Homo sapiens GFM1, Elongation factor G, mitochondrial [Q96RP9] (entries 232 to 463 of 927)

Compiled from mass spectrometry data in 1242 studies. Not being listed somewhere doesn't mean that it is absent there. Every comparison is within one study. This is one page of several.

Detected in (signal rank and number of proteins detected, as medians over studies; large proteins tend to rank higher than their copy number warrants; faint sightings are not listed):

- cultured breast cell line	rank 1200 of 6900 (1 study)
- mature monocyte-derived dendritic cells (Homo sapiens with human herpesvirus 1)	rank 870 of 3800 (1 study)
- 22Rv1 cells	rank 1000 of 5100 (8 studies, middle half 860 to 1400)
- breast tumor	rank 940 of 4400 (6 studies, 330 to 1200)
- heart left ventricle	rank 930 of 4300 (4 studies, 550 to 1300)
- 2-cell embryo	rank 1100 of 6100 (1 study)
- epithelial cells	rank 770 of 2900 (1 study)
- MOLT-4 cells	rank 1100 of 5600 (2 studies, 920 to 1200)
- pancreatic stellate cells	rank 930 of 4200 (1 study)
- H4 cells	rank 1000 of 5100 (1 study)
- KCNR cells	rank 1300 of 8700 (1 study)
- NB1 cells	rank 1300 of 8300 (2 studies, 840 to 1800)
- 1411H cells	rank 660 of 2100 (1 study)
- induced pluripotent stem cells	rank 1200 of 7200 (19 studies, middle half 1000 to 1500)
- trophoblast stem cells	rank 1000 of 5200 (2 studies, 960 to 1100)
- HepG2 cells	rank 1100 of 5800 (21 studies, middle half 940 to 1400)
- RS4;11 cells	rank 1100 of 5800 (1 study)
- Ishikawa cells	rank 1100 of 5400 (2 studies, 700 to 1400)
- MCF-7 cells	rank 1000 of 4600 (31 studies, middle half 680 to 1300)
- OE19 cells	rank 840 of 3200 (1 study)
- THP-1 macrophages	rank 1000 of 4800 (9 studies, middle half 1000 to 1100)
- dermal lymphatic endothelial cells	rank 1000 of 4600 (1 study)
- tumor	rank 1200 of 6200 (1 study)
- LX-2 cells	rank 1300 of 7300 (2 studies, 440 to 2100)
- C-28/I2 cells	rank 920 of 3800 (1 study)
- monocyte-derived mature dendritic cells (Homo sapiens with Human alphaherpesvirus 2)	rank 930 of 3900 (1 study)
- temporal artery	rank 970 of 4200 (1 study)
- SCC13 cells	rank 990 of 4400 (1 study)
- SW480 and SW620 cells	rank 910 of 3700 (1 study)
- tumor pericytes	rank 1100 of 5600 (1 study)
- jejunal enterocytes	rank 1200 of 6200 (1 study)
- iPSC-derived retinal pigment epithelium	rank 1300 of 7600 (1 study)
- RD cells	rank 1300 of 7700 (2 studies, 960 to 1700)
- RKO cells	rank 1100 of 5600 (8 studies, middle half 990 to 1300)
- NCH82 cells	rank 770 of 2600 (1 study)
- A375 cells	rank 1200 of 6000 (13 studies, middle half 1100 to 1300)
- pericytes (Homo sapiens with Severe acute respiratory syndrome coronavirus 2)	rank 1200 of 6500 (1 study)
- trophectoderm-like cells	rank 1400 of 8600 (1 study)
- BPH1 cells	rank 600 of 1600 (1 study)
- NCI-H292 cells	rank 690 of 2000 (1 study)
- KM12SM cells	rank 1200 of 6700 (1 study)
- UPMM2 cells	rank 830 of 3000 (1 study)
- LUHMES cells	rank 1000 of 4700 (2 studies, 890 to 1200)
- embryoid bodies	rank 1300 of 7200 (1 study)
- pericytes (Homo sapiens with Human immunodeficiency virus 1 with Severe acute respiratory syndrome coronavirus 2)	rank 1200 of 6500 (1 study)
- HaCaT cells	rank 1200 of 5800 (5 studies, 630 to 1600)
- OECM-1 cells	rank 1300 of 6700 (1 study)
- EA.hy926 cells	rank 1400 of 7900 (2 studies, 960 to 1800)
- MRC-5 cells (Homo sapiens with Simian adenovirus Y25 with Severe acute respiratory syndrome coronavirus 2)	rank 1200 of 5900 (1 study)
- HUVEC-CS cells	rank 1200 of 5900 (1 study)
- kidney cortex	rank 860 of 3100 (3 studies, 660 to 1000)
- HepAD38 cells	rank 1000 of 4400 (1 study)
- SK-N-SH cells	rank 890 of 3300 (1 study)
- left atrium	rank 1100 of 5300 (1 study)
- mature monocyte-derived dendritic cells (Homo sapiens with human herpesvirus 2)	rank 970 of 3800 (1 study)
- ME-1 cells	rank 1200 of 5800 (1 study)
- choroid plexus organoids	rank 1200 of 6300 (1 study)
- Caco-2 cells	rank 1100 of 4500 (7 studies, 560 to 1500)
- HEK293T cells (Homo sapiens with Severe acute respiratory syndrome coronavirus 2)	rank 1100 of 5200 (1 study)
- MNT-1 cells	rank 1200 of 5800 (2 studies, 870 to 1500)
- soleus muscle	rank 1100 of 4700 (2 studies, 980 to 1200)
- monocyte-derived mature dendritic cells (Homo sapiens with Human alphaherpesvirus 1)	rank 990 of 3900 (1 study)
- germinal vesicle oocytes	rank 1200 of 6000 (1 study)
- OMM2.5 cells	rank 920 of 3400 (1 study)
- NT2 cells	rank 1200 of 6100 (2 studies, 1200 to 1300)
- retinal pigment epithelium	rank 1400 of 7100 (1 study)
- glioma stem cells	rank 1300 of 7000 (3 studies, 1100 to 1700)
- MAST109 cells	rank 1500 of 8700 (1 study)
- SeAx cells	rank 950 of 3500 (1 study)
- Kasumi-1 cells	rank 1100 of 4500 (3 studies, 720 to 1500)
- liver metastasis	rank 1400 of 7000 (1 study)
- HUVEC	rank 1300 of 6300 (6 studies, 1000 to 1900)
- cardiac endothelial cells	rank 1500 of 8400 (1 study)
- SK-MEL-147 cells	rank 1500 of 8000 (1 study)
- T2 cells	rank 1100 of 4700 (1 study)
- iPSC-derived cardiomyocyte differentiation culture	rank 1100 of 4400 (1 study)
- iPSC-derived astrocytes	rank 1300 of 6800 (4 studies, 820 to 2500)
- OCI cells	rank 870 of 2900 (1 study)
- iPSC-derived endothelial cells	rank 1300 of 6700 (1 study)
- pluripotent stem cells	rank 1200 of 5600 (1 study)
- bone marrow plasma cells	rank 1200 of 4900 (2 studies, 1100 to 1200)
- SK-N-BE(2)-C cells	rank 1100 of 4700 (1 study)
- NB4 cells	rank 1100 of 4900 (2 studies, 1100 to 1200)
- HPNE cells	rank 1200 of 4900 (1 study)
- ABC-1 cells	rank 950 of 3300 (1 study)
- MRC-5 cells	rank 1300 of 5900 (1 study)
- right ventricle myocardium	rank 840 of 2600 (1 study)
- PeTa cells	rank 1000 of 3700 (1 study)
- A431/CCKBR cells	rank 980 of 3500 (1 study)
- OCI-AML3 cells	rank 1100 of 4300 (3 studies, 950 to 1800)
- mammary xenograft tumor (Homo sapiens with Mus musculus)	rank 1500 of 8100 (1 study)
- cardiac microtissue	rank 950 of 3300 (1 study)
- skin tumor	rank 1300 of 6500 (1 study)
- enteroids	rank 1300 of 6300 (1 study)
- U937 cells	rank 1200 of 5400 (6 studies, 970 to 1600)
- U-87 MG cells	rank 1200 of 5200 (4 studies, 1000 to 1300)
- SK-N-SH cells (Homo sapiens with West Nile virus)	rank 940 of 3200 (1 study)
- kidney	rank 940 of 3200 (7 studies, 680 to 1500)
- placenta barrier model	rank 1400 of 7000 (1 study)
- UM-UC-3 cells	rank 1100 of 4100 (2 studies, 640 to 1500)
- BLM cells	rank 1500 of 7700 (1 study)
- BT12 cells	rank 810 of 2400 (1 study)
- T-REx-293 cells	rank 1400 of 7100 (2 studies, 1100 to 1700)
- iPSC-derived neurons	rank 1400 of 6800 (6 studies, 1200 to 1900)
- UT-7 cells	rank 1300 of 5900 (1 study)
- glioblastoma cells	rank 1300 of 6400 (5 studies, 420 to 1900)
- MDA-MB-231-LM2 cells	rank 1300 of 5600 (1 study)
- iPSC-derived macrophages	rank 1100 of 4500 (4 studies, 770 to 1400)
- aortic endothelial cells	rank 1300 of 6100 (2 studies, 940 to 1700)
- H226 cells	rank 940 of 3100 (1 study)
- RERF-LC-KJ cells	rank 960 of 3300 (1 study)
- monocyte-derived macrophages	rank 1300 of 5700 (7 studies, 360 to 2700)
- CD4+ T cells	rank 1200 of 5200 (4 studies, 730 to 1900)
- 3D bone model	rank 980 of 3300 (1 study)
- induced hepatocytes	rank 1300 of 5900 (1 study)
- LS174T cells	rank 1200 of 4700 (2 studies, 910 to 1400)
- VCaP cells	rank 1300 of 6300 (2 studies, 1300 to 1400)
- Mast97 cells	rank 1600 of 8700 (1 study)
- SK-N-SH cells (Homo sapiens with Japanese encephalitis virus)	rank 960 of 3200 (1 study)
- U251 cells	rank 1300 of 5400 (3 studies, 900 to 1300)
- PC-3 cells	rank 1300 of 5800 (10 studies, middle half 860 to 1500)
- endothelial colony forming cells	rank 1600 of 8300 (1 study)
- myospheres	rank 850 of 2500 (1 study)
- N/TERT keratinocytes	rank 1200 of 4700 (1 study)
- NUGC cells	rank 820 of 2200 (1 study)
- brain microvascular endothelial cells	rank 1200 of 4900 (5 studies, 1200 to 1800)
- brain	rank 1200 of 4900 (4 studies, 790 to 2000)
- primary hepatocytes	rank 1300 of 5400 (2 studies, 1100 to 1400)
- Ramos cells	rank 1200 of 4500 (5 studies, 800 to 1900)
- EOL-1 cells	rank 1300 of 5900 (1 study)
- differentiated neural progenitor cells	rank 1300 of 5900 (1 study)
- exocrine pancreas	rank 1300 of 5800 (2 studies, 1100 to 1600)
- JeKo-1 cells	rank 1300 of 5500 (1 study)
- blastocyst	rank 1300 of 5800 (1 study)
- PNT1A cells	rank 1300 of 5300 (1 study)
- HFFF-TERT fibroblasts (Homo sapiens with Vaccinia virus)	rank 1500 of 6900 (2 studies, 1400 to 1600)
- cancer-associated fibroblasts	rank 1400 of 6700 (2 studies, 1000 to 1800)
- transplanted colon organoids	rank 1200 of 4700 (1 study)
- liver endothelial cells	rank 1600 of 8400 (1 study)
- Burkitt lymphoma tumor	rank 1200 of 4900 (1 study)
- iPSC-derived cardiac cells	rank 1400 of 6800 (1 study)
- EGI-1 cells	rank 1300 of 5800 (1 study)
- LN-229 cells	rank 940 of 2900 (1 study)
- brain endothelial cells	rank 1600 of 8500 (1 study)
- HEK293 cells	rank 1400 of 6000 (47 studies, middle half 1000 to 1700)
- lung endothelial cells	rank 1600 of 8500 (1 study)
- internal thoracic artery endothelial cells	rank 980 of 3000 (1 study)
- heart	rank 1200 of 4200 (3 studies, 1100 to 1300)
- HFFF-TERT fibroblasts	rank 1500 of 6900 (2 studies, 1300 to 1600)
- HBLAK cells	rank 880 of 2400 (1 study)
- MO3.13 cells	rank 880 of 2400 (2 studies, 800 to 960)
- iPSC-derived neuronal cells	rank 1600 of 7600 (1 study)
- liver sinusoidal endothelial cells	rank 1500 of 6800 (1 study)
- A1847 cells	rank 1200 of 4400 (1 study)
- SCaBER cells	rank 1300 of 5400 (1 study)
- MDA-MB-468 cells	rank 1300 of 5600 (5 studies, 890 to 1700)
- neural stem cells	rank 1700 of 8400 (2 studies, 1400 to 1900)
- AC16 cells	rank 1500 of 6500 (2 studies, 1200 to 1700)
- CD4+ CAR-T cells	rank 1300 of 5100 (1 study)
- hepatocytes	rank 1100 of 3500 (7 studies, 780 to 1600)
- meibomian gland carcinoma cells	rank 1100 of 3800 (1 study)
- OKF6/TERT1 cells	rank 1200 of 4100 (1 study)
- limbal epithelial stem cells	rank 1200 of 4100 (1 study)
- HT-1080 cells	rank 1300 of 5000 (5 studies, 500 to 2200)
- medulloblastoma tumor	rank 1700 of 8300 (1 study)
- colorectal cancer organoids	rank 1300 of 4600 (4 studies, 530 to 2200)
- iPSC-derived cardiomyocytes	rank 1300 of 4600 (8 studies, middle half 1000 to 1500)
- HD-MB03 cells	rank 1200 of 4300 (2 studies, 940 to 1500)
- BJ-5ta cells	rank 1500 of 6400 (1 study)
- OVCAR-8 cells	rank 1500 of 6300 (2 studies, 1000 to 2000)
- SaOS-2 cells	rank 1400 of 5400 (2 studies, 860 to 1900)
- fibroblasts	rank 1400 of 5700 (6 studies, 920 to 2100)
- MDA-MB-415 cells	rank 1200 of 4000 (1 study)
- iPSC-derived microglia	rank 1300 of 4800 (4 studies, 1200 to 1400)
- imBMEP-A cells	rank 1100 of 3500 (1 study)
- HCT116 cells	rank 1300 of 5100 (34 studies, middle half 1200 to 1600)
- kidney endothelial cells	rank 1700 of 8500 (1 study)
- left ventricle myocardium	rank 990 of 2700 (2 studies, 760 to 1200)
- DAOY cells	rank 1500 of 5900 (2 studies, 1200 to 1700)
- AGS cells	rank 1400 of 5300 (3 studies, 1200 to 1500)
- cholangiocytes	rank 1600 of 7500 (1 study)
- RMG-1 cells	rank 960 of 2500 (1 study)
- adipocytes	rank 1200 of 3700 (2 studies, 510 to 1800)
- foreskin fibroblasts	rank 1600 of 7200 (1 study)
- glioblastoma primary cells	rank 1100 of 3200 (1 study)
- MOLM-13 cells	rank 1300 of 4800 (4 studies, 570 to 1500)
- pancreatic islets	rank 1300 of 4700 (3 studies, 610 to 2100)
- astrocytes	rank 1300 of 4800 (2 studies, 980 to 1700)
- iPSC-derived cortical neurons	rank 1400 of 5500 (2 studies, 940 to 1900)
- HFFF-TERT fibroblasts (Homo sapiens with human cytomegalovirus)	rank 1500 of 5800 (1 study)
- ovarian carcinoma	rank 1300 of 4400 (1 study)
- A549 cells (Homo sapiens with Severe acute respiratory syndrome coronavirus 2)	rank 1200 of 4100 (4 studies, 830 to 1700)
- AC16 cells (Homo sapiens with Severe acute respiratory syndrome coronavirus 2)	rank 1300 of 4400 (1 study)
- MelJuSo cells	rank 1400 of 5000 (2 studies, 1200 to 1500)
- pancreas	rank 1300 of 4500 (5 studies, 570 to 1400)
- LP-1 cells	rank 1800 of 8100 (1 study)
- IGROV1 cells	rank 1400 of 5200 (1 study)
- GAMG cells	rank 1600 of 7000 (2 studies, 1500 to 1800)
- ileum	rank 1200 of 3500 (1 study)
- Purkinje cells	rank 1100 of 3400 (1 study)
- synovial membrane	rank 1600 of 7000 (1 study)
- WPMY-1 cells	rank 1100 of 3100 (1 study)
- Caki-1 cells	rank 1000 of 2800 (2 studies, 890 to 1200)
- OE33 cells	rank 1300 of 4600 (2 studies, 1100 to 1600)
- tumor-associated macrophages	rank 1400 of 4700 (2 studies, 1000 to 1700)
- intestinal epithelial cell monolayers	rank 1500 of 5500 (1 study)
- MV4-11 cells	rank 1600 of 6300 (6 studies, 1200 to 2100)
- SUIT-2.028 cells	rank 840 of 1700 (1 study)
- medulloblastoma	rank 1800 of 7700 (2 studies, 1600 to 1900)
- LPS141 cells	rank 1600 of 6600 (1 study)
- rectal cancer	rank 1300 of 4000 (1 study)
- blood outgrowth endothelial cells	rank 1900 of 8300 (1 study)
- AML blasts	rank 1600 of 5800 (2 studies, 1300 to 1800)
- DKFZ-BT40 cells	rank 1500 of 5600 (1 study)
- gingival fibroblasts (Homo sapiens with Human alphaherpesvirus 1)	rank 1500 of 5200 (1 study)
- HBEC3-KT cells	rank 1400 of 4600 (1 study)
- induced neurons	rank 1600 of 5900 (5 studies, 740 to 2000)
- synovial fibroblasts	rank 1600 of 6000 (1 study)
- H1792 cells	rank 1100 of 2900 (1 study)
- MKN45 cells	rank 1000 of 2400 (1 study)
- H1975 cells	rank 1100 of 3000 (1 study)
- granulosa cells	rank 1300 of 4000 (4 studies, 1300 to 1900)
- MDA-MB-231 cells	rank 1400 of 4900 (30 studies, middle half 1100 to 1900)
- 143B cells	rank 1400 of 4500 (1 study)
- A-498 cells	rank 1500 of 5300 (2 studies, 1300 to 1700)
- HFF-1 cells	rank 1400 of 4700 (4 studies, 1200 to 2400)
- D283 Med cells	rank 2000 of 9600 (1 study)
- PL45 cells	rank 1000 of 2500 (1 study)
- NCI-H1650 cells	rank 1200 of 3300 (1 study)
- SU-DIPGXIII cells	rank 1100 of 2600 (1 study)
- OPM-2 cells	rank 1900 of 8100 (1 study)
- organotypic epidermis	rank 1700 of 6700 (1 study)